## Mus musculus Emcn Endomucin

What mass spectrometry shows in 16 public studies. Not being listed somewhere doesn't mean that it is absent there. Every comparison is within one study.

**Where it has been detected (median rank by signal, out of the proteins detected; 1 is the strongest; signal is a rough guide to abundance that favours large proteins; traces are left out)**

- glomerular endothelial cells — #240 of 4000 (1 study)
- kidney glomerulus — #1900 of 8800 (1 study)
- glomeruli — #2300 of 9700 (1 study)
- glomerulus — #2300 of 5100 (2 studies, 1500 to 3000)
- intestine — #3800 of 8000 (1 study)
- kidney — #3900 of 7900 (3 studies, 3600 to 4100)
- mammary xenograft tumor (Homo sapiens with Mus musculus) — #4000 of 8100 (1 study)
- epididymal white adipose tissue — #4500 of 6700 (2 studies, 4100 to 4900)
- liver — #7100 of 11000 (1 study)
- brain — #7200 of 11000 (1 study)

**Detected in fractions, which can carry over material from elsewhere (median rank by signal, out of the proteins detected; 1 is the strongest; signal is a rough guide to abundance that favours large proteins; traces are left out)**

- brain endothelial cells, extracellular vesicles — #1100 of 4900 (1 study)

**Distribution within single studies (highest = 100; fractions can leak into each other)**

- kidney 100, brain 20, liver 20

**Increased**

- type 2 diabetes (DMSO vehicle) vs healthy control, in hippocampus of adult mice: quantified only in diabetic DMSO (n=4)
- cold (5 °C) vs thermoneutral (30 °C), 3 weeks, in subcutaneous white adipose tissue of male C57BL/6J mice: 1.9-fold (n=5)

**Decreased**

- bleomycin (21 days) vs PBS, in wild type, in lung of adult C57BL/6J mice: 1.4-fold (n=3)

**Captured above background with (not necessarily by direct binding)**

- FZD4-BioID pull-down vs GFP-BioID pull-down, in streptavidin pull-downs of V5-FZD4-BioID from mouse bEnd.3 brain endothelial cells vs streptavidin pull-downs of GFP-BioID from mouse bEnd.3 brain endothelial cells: 7.4-fold (n=2)

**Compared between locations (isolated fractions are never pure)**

- kidney vs brain, in Mus musculus: 4.9-fold higher (n=2)
- podocytes vs endothelial cells, in Mus musculus: quantified only in endothelial (n=5)

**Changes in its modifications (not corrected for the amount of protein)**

- T143 O-GalNAc glycosylation (Q9R0H2): Galnt3 knockout vs wild type, in submandibular gland of six-month-old male mice: 1.6-fold higher (n=2)
- T53 O-GalNAc glycosylation (Q9R0H2): Galnt3 knockout vs wild type, in submandibular gland of six-month-old female mice: 1.4-fold lower (n=2)